Title: Cytochrome c oxidase subunit 7A2-like, mitochondrial (cox7a2l) in Danio rerio [Q7SXI1]

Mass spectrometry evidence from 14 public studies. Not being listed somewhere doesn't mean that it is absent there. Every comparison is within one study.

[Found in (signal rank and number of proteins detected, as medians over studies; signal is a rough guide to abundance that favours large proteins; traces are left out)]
heart; #180 of 1200 (1 study)
heart atrium; #200 of 830 (1 study)
larval trunk; #570 of 5700 (1 study)
heart ventricle; #160 of 440 (1 study)
embryo; #650 of 5700 (2 studies, 270 to 1000)
liver; #680 of 5200 (1 study)
medulla oblongata; #250 of 580 (1 study)
larva; #1000 of 6000 (1 study)
telencephalon; #360 of 700 (1 study)
endothelial cells; #670 of 2000 (1 study)
tectum and habenula; #410 of 720 (1 study)
eye; #870 of 2700 (1 study)
sperm; #1500 of 4700 (1 study)
PAC2 cells; #3000 of 6400 (1 study)

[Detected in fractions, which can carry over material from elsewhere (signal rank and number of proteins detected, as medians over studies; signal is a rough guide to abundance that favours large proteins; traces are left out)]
skeletal muscle, mitochondria; #200 of 1100 (1 study)

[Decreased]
whole eyes of adult zebrafish; bbs1 knockout vs wild type: 1.6-fold (n=4)